Eukaryotic translation initiation factor 6 (Eif6), Rattus norvegicus

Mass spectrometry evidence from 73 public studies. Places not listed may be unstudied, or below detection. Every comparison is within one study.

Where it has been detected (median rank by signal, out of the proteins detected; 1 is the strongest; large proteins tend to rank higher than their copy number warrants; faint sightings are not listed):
cultured neuronal cells — rank 510 of 6300 (1 study)
PC12 cells — rank 420 of 3600 (3 studies, 200 to 450)
NR8383 cells — rank 440 of 3700 (2 studies, 270 to 600)
NR8383 macrophages — rank 320 of 1300 (1 study)
heart primordium — rank 760 of 7200 (1 study)
thymus — rank 560 of 3800 (1 study)
primitive heart tube — rank 880 of 7100 (1 study)
spleen — rank 540 of 2600 (1 study)
lung — rank 850 of 5100 (3 studies, 710 to 1600)
astrocytes — rank 720 of 3700 (1 study)
testis — rank 660 of 3000 (4 studies, 380 to 920)
spermatids — rank 790 of 4200 (1 study)
C6 cells — rank 460 of 1300 (1 study)
cardiomyocytes — rank 820 of 4000 (3 studies, 820 to 1700)
spermatocytes — rank 860 of 4300 (1 study)
INS-1 cells — rank 930 of 5000 (1 study)
Sertoli cells — rank 950 of 4400 (1 study)
cerebellar white matter — rank 1100 of 4900 (1 study)
INS-1E cells — rank 1200 of 6300 (2 studies, 1200 to 1300)
bone marrow mesenchymal stromal cells — rank 1300 of 7300 (1 study)
atrial cardiomyocytes — rank 1100 of 4400 (1 study)
cerebellum molecular layer — rank 1200 of 5100 (1 study)
kidney — rank 1100 of 4000 (6 studies, 710 to 2000)
submandibular gland — rank 1200 of 4700 (1 study)
colon — rank 760 of 1800 (1 study)
RCS cells — rank 1000 of 3400 (1 study)
kidney tubules — rank 1400 of 5900 (1 study)
primary hepatocytes — rank 890 of 2200 (1 study)
cardiac fibroblasts — rank 1000 of 2800 (1 study)
skeletal muscle — rank 1000 of 2600 (2 studies, 990 to 1100)
muscle — rank 790 of 1400 (1 study)
trigeminal ganglion — rank 1500 of 4800 (1 study)
cochlea — rank 970 of 2000 (1 study)
liver — rank 1100 of 2800 (11 studies, middle half 880 to 1500)
heart — rank 1500 of 4400 (7 studies, 1300 to 4000)
glomerulus — rank 1800 of 6200 (1 study)
right atrium — rank 1800 of 5700 (1 study)
ovary — rank 1200 of 2400 (1 study)
spinal cord — rank 1800 of 5500 (4 studies, 1100 to 4700)
urine — rank 1100 of 1900 (1 study)
heart ventricle — rank 1200 of 2100 (1 study)
medial amygdala — rank 1800 of 4500 (1 study)
cerebral cortex — rank 1700 of 3900 (1 study)
left atrium — rank 2000 of 5600 (1 study)
right ventricle — rank 2000 of 5300 (1 study)
INS-1 832/13 cells — rank 1700 of 3200 (1 study)
brain — rank 1700 of 3000 (8 studies, middle half 1400 to 1900)
cortical neurons — rank 2100 of 4700 (1 study)
heart left ventricle — rank 1800 of 3300 (2 studies, 1600 to 1900)
left ventricle — rank 2300 of 5400 (1 study)
frontal cortex — rank 3100 of 5800 (2 studies, 1500 to 4600)
hippocampus — rank 3200 of 5600 (5 studies, 1100 to 3700)
neurointermediate lobe of pituitary — rank 3600 of 7400 (2 studies, 3400 to 3800)

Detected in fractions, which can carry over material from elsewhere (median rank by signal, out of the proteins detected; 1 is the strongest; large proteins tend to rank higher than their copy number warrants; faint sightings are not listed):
INS-1E cells, cytoplasm — rank 730 of 6800 (1 study)
liver, microsomes — rank 1100 of 5400 (1 study)
INS-1E cells, nucleus — rank 1500 of 9300 (1 study)
INS-1E cells, membranes — rank 2700 of 9300 (1 study)

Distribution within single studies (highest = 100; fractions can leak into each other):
testis 100, spleen 97, liver 68, kidney 64, down to heart 22
testis 100, kidney 69, lung 52, skeletal muscle 34
fractions of INS-1E cells: cytoplasm 100, whole 44, nucleus 40, membranes 14

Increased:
3 days of differentiation vs undifferentiated myoblasts — membrane-enriched fraction of rat L6 myoblast cell line differentiated into myotubes — 1.6× (n=3)
7-day myotubes vs undifferentiated myoblasts — membrane-enriched fraction of rat L6 myoblast cell line differentiated into myotubes — 1.7× (n=3)

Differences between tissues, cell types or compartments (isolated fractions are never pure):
brain vs liver — Rattus norvegicus — 1.5× lower (n=3)
cardiac fibroblasts vs cardiomyocytes — Rattus norvegicus — 1.5× lower (n=3)
cytoplasm vs total lysate — Rattus norvegicus INS-1E cells — 1.8× higher (n=3)
membrane fraction vs total lysate — Rattus norvegicus INS-1E cells — 3.9× lower (n=3)
leg muscle vs kidney — Rattus norvegicus — 1.8× lower (n=4)